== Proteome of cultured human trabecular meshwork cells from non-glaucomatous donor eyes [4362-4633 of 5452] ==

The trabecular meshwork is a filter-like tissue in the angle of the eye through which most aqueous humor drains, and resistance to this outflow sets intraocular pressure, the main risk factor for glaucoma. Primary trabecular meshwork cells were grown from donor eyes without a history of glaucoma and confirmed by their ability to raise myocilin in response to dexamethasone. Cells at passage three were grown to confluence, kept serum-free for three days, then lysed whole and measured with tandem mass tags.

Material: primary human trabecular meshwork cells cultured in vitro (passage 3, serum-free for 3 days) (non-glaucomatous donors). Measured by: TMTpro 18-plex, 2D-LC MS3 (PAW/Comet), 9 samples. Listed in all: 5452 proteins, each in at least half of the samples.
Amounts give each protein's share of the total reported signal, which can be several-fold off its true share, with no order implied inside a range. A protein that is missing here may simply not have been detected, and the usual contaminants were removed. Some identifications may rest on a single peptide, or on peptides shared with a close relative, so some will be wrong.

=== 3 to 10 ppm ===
symbol	accession	protein_name
AASDHPPT	Q9NRN7	L-aminoadipate-semialdehyde dehydrogenase-phosphopantetheinyl transferase
ABLIM3	O94929	Actin-binding LIM protein 3
ACBD6	Q9BR61	Acyl-CoA-binding domain-containing protein 6
AGAP3	Q96P47	Arf-GAP with GTPase, ANK repeat and PH domain-containing protein 3
AHCYL2	Q96HN2	Adenosylhomocysteinase 3
AKT3	Q9Y243	RAC-gamma serine/threonine-protein kinase
ALDH1A3	P47895	Retinaldehyde dehydrogenase 3
ALG13	Q9NP73	UDP-N-acetylglucosamine transferase subunit ALG13
ALG3	Q92685	Dol-P-Man:Man(5)GlcNAc(2)-PP-Dol alpha-1,3-mannosyltransferase
ANLN	Q9NQW6	Anillin
AP4E1	Q9UPM8	AP-4 complex subunit epsilon-1
ARG1	P05089	Arginase-1
ARGLU1	Q9NWB6	Arginine and glutamate-rich protein 1
ARID1B	Q8NFD5	AT-rich interactive domain-containing protein 1B
ARL2BP	Q9Y2Y0	ADP-ribosylation factor-like protein 2-binding protein
ARMH3	Q5T2E6	Armadillo-like helical domain-containing protein 3
ASPSCR1	Q9BZE9	Tether containing UBX domain for GLUT4
ATG9A	Q7Z3C6	Autophagy-related protein 9A
BAG1	Q99933	BAG family molecular chaperone regulator 1
BAIAP2L1	Q9UHR4	BAR/IMD domain-containing adapter protein 2-like 1
BMP1	P13497	Bone morphogenetic protein 1
BPTF	Q12830	Nucleosome-remodeling factor subunit BPTF
BRAP	Q7Z569	BRCA1-associated protein
BRD8	Q9H0E9	Bromodomain-containing protein 8
BRI3BP	Q8WY22	BRI3-binding protein
BTAF1	O14981	TATA-binding protein-associated factor 172
BTBD2	Q9BX70	BTB/POZ domain-containing protein 2
C18orf32	Q8TCD1	UPF0729 protein C18orf32
CABLES1	Q8TDN4	CDK5 and ABL1 enzyme substrate 1
CCDC91	Q7Z6B0	Coiled-coil domain-containing protein 91
CCM2	Q9BSQ5	Cerebral cavernous malformations 2 protein
CCNT1	O60563	Cyclin-T1
CDC37L1	Q7L3B6	Hsp90 co-chaperone Cdc37-like 1
CDS2	O95674	Phosphatidate cytidylyltransferase 2
CHCHD6	Q9BRQ6	MICOS complex subunit MIC25
CHD2	O14647	Chromodomain-helicase-DNA-binding protein 2
CHD3	Q12873	Chromodomain-helicase-DNA-binding protein 3
CHMP7	Q8WUX9	Charged multivesicular body protein 7
CHTOP	Q9Y3Y2	Chromatin target of PRMT1 protein
CLCN3	P51790	H(+)/Cl(-) exchange transporter 3
CLSTN1	O94985	Calsyntenin-1
CNOT2	Q9NZN8	CCR4-NOT transcription complex subunit 2
COA7	Q96BR5	Cytochrome c oxidase assembly factor 7
COMMD2	Q86X83	COMM domain-containing protein 2
CPEB2	Q7Z5Q1	Cytoplasmic polyadenylation element-binding protein 2
CPNE2	Q96FN4	Copine-2
CPZ	Q66K79	Carboxypeptidase Z
CREB1	P16220	Cyclic AMP-responsive element-binding protein 1
CSGALNACT2	Q8N6G5	Chondroitin sulfate N-acetylgalactosaminyltransferase 2
CTCF	P49711	Transcriptional repressor CTCF
CUL9	Q8IWT3	Cullin-9
CWF19L1	Q69YN2	CWF19-like protein 1
CXXC1	Q9P0U4	CXXC-type zinc finger protein 1
CYB5A	P00167	Cytochrome b5
DAAM1	Q9Y4D1	Disheveled-associated activator of morphogenesis 1
DCAF13	Q9NV06	DDB1- and CUL4-associated factor 13
DCAF5	Q96JK2	DDB1- and CUL4-associated factor 5
DCAF7	P61962	DDB1- and CUL4-associated factor 7
DCUN1D5	Q9BTE7	DCN1-like protein 5
DHFR	P00374	Dihydrofolate reductase
DHX57	Q6P158	Putative ATP-dependent RNA helicase DHX57
DMXL1	Q9Y485	DmX-like protein 1
DMXL2	Q8TDJ6	DmX-like protein 2
DNAAF10	Q96MX6	Dynein axonemal assembly factor 10
DNAJB14	Q8TBM8	DnaJ homolog subfamily B member 14
DUS2	Q9NX74	tRNA-dihydrouridine(20) synthase [NAD(P)+]-like
EDEM2	Q9BV94	ER degradation-enhancing alpha-mannosidase-like protein 2
EIF3K	Q9UBQ5	Eukaryotic translation initiation factor 3 subunit K
ELOVL1	Q9BW60	Very long chain fatty acid elongase 1
EMG1	Q92979	Ribosomal RNA small subunit methyltransferase NEP1
ENOPH1	Q9UHY7	Enolase-phosphatase E1
ENTPD5	O75356	Nucleoside diphosphate phosphatase ENTPD5
EPHB2	P29323	Ephrin type-B receptor 2
EPN2	O95208	Epsin-2
EXOSC4	Q9NPD3	Exosome complex component RRP41
EXOSC8	Q96B26	Exosome complex component RRP43
FADS1	O60427	Acyl-CoA (8-3)-desaturase
FAF1	Q9UNN5	FAS-associated factor 1
FAM120C	Q9NX05	Constitutive coactivator of PPAR-gamma-like protein 2
FASTKD1	Q53R41	FAST kinase domain-containing protein 1, mitochondrial
FASTKD2	Q9NYY8	FAST kinase domain-containing protein 2, mitochondrial
FBXO2	Q9UK22	F-box only protein 2
FGFR1	P11362	Fibroblast growth factor receptor 1
FHIP2B	Q86V87	FHF complex subunit HOOK-interacting protein 2B
FIG4	Q92562	Polyphosphoinositide phosphatase
FILIP1L	Q4L180	Filamin A-interacting protein 1-like
FITM2	Q8N6M3	Acyl-coenzyme A diphosphatase FITM2
FNBP1L	Q5T0N5	Formin-binding protein 1-like
FST	P19883	Follistatin
FZD1	Q9UP38	Frizzled-1
GALNT10	Q86SR1	Polypeptide N-acetylgalactosaminyltransferase 10
GALT	P07902	Galactose-1-phosphate uridylyltransferase
GAPDHS	O14556	Glyceraldehyde-3-phosphate dehydrogenase, testis-specific
GATAD2A	Q86YP4	Transcriptional repressor p66-alpha
GCC1	Q96CN9	GRIP and coiled-coil domain-containing protein 1
GGA1	Q9UJY5	ADP-ribosylation factor-binding protein GGA1
GNL2	Q13823	Nucleolar GTP-binding protein 2
GORASP1	Q9BQQ3	Golgi reassembly-stacking protein 1
GPR89A	B7ZAQ6	Golgi pH regulator A
GRAMD1A	Q96CP6	Protein Aster-A
GSDMA	Q96QA5	Gasdermin-A
GTF2H1	P32780	General transcription factor IIH subunit 1
HAT1	O14929	Histone acetyltransferase type B catalytic subunit
HAX1	O00165	HCLS1-associated protein X-1
HCFC2	Q9Y5Z7	Host cell factor 2
HDHD5	Q9BXW7	Haloacid dehalogenase-like hydrolase domain-containing 5
HLA-H	P01893	Putative HLA class I histocompatibility antigen, alpha chain H
HLTF	Q14527	Helicase-like transcription factor
HPS6	Q86YV9	BLOC-2 complex member HPS6
HTT	P42858	Huntingtin
IDUA	P35475	Alpha-L-iduronidase
IFT122	Q9HBG6	Intraflagellar transport protein 122 homolog
IFT22	Q9H7X7	Intraflagellar transport protein 22 homolog
INPP5D	Q92835	Phosphatidylinositol 3,4,5-trisphosphate 5-phosphatase 1
INTS12	Q96CB8	Integrator complex subunit 12
INTS2	Q9H0H0	Integrator complex subunit 2
ITFG1	Q8TB96	T-cell immunomodulatory protein
JUND	P17535	Transcription factor JunD
KCTD21	Q4G0X4	BTB/POZ domain-containing protein KCTD21
KCTD9	Q7L273	BTB/POZ domain-containing protein KCTD9
LENG8	Q96PV6	Leukocyte receptor cluster member 8
LGALS7	P47929	Galectin-7
LGALSL	Q3ZCW2	Galectin-related protein
LMF1	Q96S06	Lipase maturation factor 1
LRCH3	Q96II8	DISP complex protein LRCH3
LRRC8D	Q7L1W4	Volume-regulated anion channel subunit LRRC8D
LTV1	Q96GA3	Protein LTV1 homolog
LUM	P51884	Lumican
MAN1A1	P33908	Mannosyl-oligosaccharide 1,2-alpha-mannosidase IA
MAPKAPK2	P49137	MAP kinase-activated protein kinase 2
MATN2	O00339	Matrilin-2
MDGA1	Q8NFP4	MAM domain-containing glycosylphosphatidylinositol anchor protein 1
ME3	Q16798	NADP-dependent malic enzyme, mitochondrial
MEI1	Q5TIA1	Meiosis inhibitor protein 1
METTL13	Q8N6R0	eEF1A lysine and N-terminal methyltransferase
METTL17	Q9H7H0	Ribosome assembly protein METTL17, mitochondrial
MPP4	Q96JB8	MAGUK p55 subfamily member 4
MT-ND2	P03891	NADH-ubiquinone oxidoreductase chain 2
MT-ND5	P03915	NADH-ubiquinone oxidoreductase chain 5
MTIF2	P46199	Translation initiation factor IF-2, mitochondrial
MTUS1	Q9ULD2	Microtubule-associated tumor suppressor 1
MUL1	Q969V5	Mitochondrial ubiquitin ligase activator of NFKB 1
MVB12A	Q96EY5	Multivesicular body subunit 12A
NACC1	Q96RE7	Nucleus accumbens-associated protein 1
NCCRP1	Q6ZVX7	F-box only protein 50
NCKIPSD	Q9NZQ3	NCK-interacting protein with SH3 domain
NCS1	P62166	Neuronal calcium sensor 1
NDFIP1	Q9BT67	NEDD4 family-interacting protein 1
NDUFAF1	Q9Y375	Complex I intermediate-associated protein 30, mitochondrial
NECTIN3	Q9NQS3	Nectin-3
NELFE	P18615	Negative elongation factor E
NFATC4	Q14934	Nuclear factor of activated T-cells, cytoplasmic 4
NFXL1	Q6ZNB6	NF-X1-type zinc finger protein NFXL1
NOL10	Q9BSC4	Nucleolar protein 10
NOP14	P78316	Nucleolar protein 14
NT5C3A	Q9H0P0	Cytosolic 5'-nucleotidase 3A
NUDT2	P50583	Bis(5'-nucleosyl)-tetraphosphatase [asymmetrical]
NUDT3	O95989	Diphosphoinositol polyphosphate phosphohydrolase 1
OSBPL10	Q9BXB5	Oxysterol-binding protein-related protein 10
PAPOLA	P51003	Poly(A) polymerase alpha
PARP12	Q9H0J9	Protein mono-ADP-ribosyltransferase PARP12
PCLO	Q9Y6V0	Protein piccolo
PDE3A	Q14432	cGMP-inhibited 3',5'-cyclic phosphodiesterase 3A
PDF	Q9HBH1	Peptide deformylase, mitochondrial
PDXP	Q96GD0	Chronophin
PGBD3	Q8N328	PiggyBac transposable element-derived protein 3
PGP	A6NDG6	Glycerol-3-phosphate phosphatase
PHF1	O43189	PHD finger protein 1
PIEZO2	Q9H5I5	Piezo-type mechanosensitive ion channel component 2
PIGB	Q92521	GPI alpha-1,2-mannosyltransferase 3
PIK3CA	P42336	Phosphatidylinositol 4,5-bisphosphate 3-kinase catalytic subunit alpha isoform
PIN4	Q9Y237	Peptidyl-prolyl cis-trans isomerase NIMA-interacting 4
PIP5K1A	Q99755	Phosphatidylinositol 4-phosphate 5-kinase type-1 alpha
PKP2	Q99959	Plakophilin-2
PLD2	O14939	Phospholipase D2
PLTP	P55058	Phospholipid transfer protein
PMM1	Q92871	Phosphomannomutase 1
POGZ	Q7Z3K3	Pogo transposable element with ZNF domain
POLR1C	O15160	DNA-directed RNA polymerases I and III subunit RPAC1
POLR2M	P0CAP2	DNA-directed RNA polymerase II subunit GRINL1A
PPFIBP2	Q8ND30	Liprin-beta-2
PPP4C	P60510	Serine/threonine-protein phosphatase 4 catalytic subunit
PRC1	O43663	Protein regulator of cytokinesis 1
PRCC	Q92733	Proline-rich protein PRCC
PRKAR2B	P31323	cAMP-dependent protein kinase type II-beta regulatory subunit
PRMT3	O60678	Protein arginine N-methyltransferase 3
PRPF38A	Q8NAV1	Pre-mRNA-splicing factor 38A
PSME3IP1	Q9GZU8	PSME3-interacting protein
PTBP2	Q9UKA9	Polypyrimidine tract-binding protein 2
PTBP3	O95758	Polypyrimidine tract-binding protein 3
PTGDS	P41222	Prostaglandin-H2 D-isomerase
PTRH1	Q86Y79	Peptidyl-tRNA hydrolase
RAB11FIP1	Q6WKZ4	Rab11 family-interacting protein 1
RAB11FIP2	Q7L804	Rab11 family-interacting protein 2
RAB43	Q86YS6	Ras-related protein Rab-43
RABGAP1L	Q5R372	Rab GTPase-activating protein 1-like
RAPGEF2	Q9Y4G8	Rap guanine nucleotide exchange factor 2
RASA3	Q14644	Ras GTPase-activating protein 3
RBMS1	P29558	RNA-binding motif, single-stranded-interacting protein 1
RFC2	P35250	Replication factor C subunit 2
RFX1	P22670	MHC class II regulatory factor RFX1
RGP1	Q92546	RAB6A-GEF complex partner protein 2
RHOBTB3	O94955	Rho-related BTB domain-containing protein 3
RIC8A	Q9NPQ8	Chaperone Ric-8A
RING1	Q06587	E3 ubiquitin-protein ligase RING1
RNF130	Q86XS8	E3 ubiquitin-protein ligase RNF130
RNF170	Q96K19	E3 ubiquitin-protein ligase RNF170
RPRD2	Q5VT52	Regulation of nuclear pre-mRNA domain-containing protein 2
RPS6KA4	O75676	Ribosomal protein S6 kinase alpha-4
SAMD4A	Q9UPU9	Protein Smaug homolog 1
SBNO1	A3KN83	Protein strawberry notch homolog 1
SERAC1	Q96JX3	Protein SERAC1
SERPINF1	P36955	Pigment epithelium-derived factor
SH3D19	Q5HYK7	SH3 domain-containing protein 19
SIDT2	Q8NBJ9	SID1 transmembrane family member 2
SIN3A	Q96ST3	Paired amphipathic helix protein Sin3a
SLC25A35	Q3KQZ1	Solute carrier family 25 member 35
SLC9A7	Q96T83	Sodium/hydrogen exchanger 7
SLIT2	O94813	Slit homolog 2 protein
SMARCD2	Q92925	SWI/SNF-related matrix-associated actin-dependent regulator of chromatin subfamily D member 2
SMG6	Q86US8	Telomerase-binding protein EST1A
SNCG	O76070	Gamma-synuclein
SNTB1	Q13884	Beta-1-syntrophin
SNX18	Q96RF0	Sorting nexin-18
SPAST	Q9UBP0	Spastin
SRA1	Q9HD15	Steroid receptor RNA activator 1
SRFBP1	Q8NEF9	Serum response factor-binding protein 1
STK11	Q15831	Serine/threonine-protein kinase STK11
STK11IP	Q8N1F8	Serine/threonine-protein kinase 11-interacting protein
STK17B	O94768	Serine/threonine-protein kinase 17B
STK25	O00506	Serine/threonine-protein kinase 25
SUMF1	Q8NBK3	Formylglycine-generating enzyme
SUPT4H1	P63272	Transcription elongation factor SPT4
TAB1	Q15750	TGF-beta-activated kinase 1 and MAP3K7-binding protein 1
TACC2	O95359	Transforming acidic coiled-coil-containing protein 2
TAPBPL	Q9BX59	Tapasin-related protein
TBC1D1	Q86TI0	TBC1 domain family member 1
TBC1D4	O60343	TBC1 domain family member 4
TBCC	Q15814	Tubulin-specific chaperone C
TDRKH	Q9Y2W6	Tudor and KH domain-containing protein
TFB1M	Q8WVM0	Dimethyladenosine transferase 1, mitochondrial
TFCP2	Q12800	Alpha-globin transcription factor CP2
TGFBR3	Q03167	Transforming growth factor beta receptor type 3
TMEM200A	Q86VY9	Transmembrane protein 200A
TMEM248	Q9NWD8	Transmembrane protein 248
TMUB2	Q71RG4	Transmembrane and ubiquitin-like domain-containing protein 2
TNFRSF1A	P19438	Tumor necrosis factor receptor superfamily member 1A
TNPO3	Q9Y5L0	Transportin-3
TOM1	O60784	Target of Myb1 membrane trafficking protein
TRAPPC13	A5PLN9	Trafficking protein particle complex subunit 13
TRIM22	Q8IYM9	E3 ubiquitin-protein ligase TRIM22
TRIM5	Q9C035	Tripartite motif-containing protein 5
TRIR	Q9BQ61	Telomerase RNA component interacting RNase
TRMT11	Q7Z4G4	tRNA (guanine(10)-N(2))-methyltransferase TRMT11
TRMT5	Q32P41	tRNA (guanine(37)-N(1))-methyltransferase
TRRAP	Q9Y4A5	Transformation/transcription domain-associated protein
TSC22D4	Q9Y3Q8	TSC22 domain family protein 4
UAP1L1	Q3KQV9	UDP-N-acetylhexosamine pyrophosphorylase-like protein 1
UBASH3B	Q8TF42	Ubiquitin-associated and SH3 domain-containing protein B
UPF3B	Q9BZI7	Regulator of nonsense transcripts 3B
USP13	Q92995	Ubiquitin carboxyl-terminal hydrolase 13
USP33	Q8TEY7	Ubiquitin carboxyl-terminal hydrolase 33
UTP15	Q8TED0	U3 small nucleolar RNA-associated protein 15 homolog
UTP20	O75691	Small subunit processome component 20 homolog
VPS13A	Q96RL7	Intermembrane lipid transfer protein VPS13A
WDR54	Q9H977	WD repeat-containing protein 54
WDR6	Q9NNW5	tRNA (34-2'-O)-methyltransferase regulator WDR6
WIPF1	O43516	WAS/WASL-interacting protein family member 1
WIZ	O95785	Protein Wiz
YTHDC1	Q96MU7	YTH domain-containing protein 1
ZCCHC24	Q8N2G6	Zinc finger CCHC domain-containing protein 24
ZHX2	Q9Y6X8	Zinc fingers and homeoboxes protein 2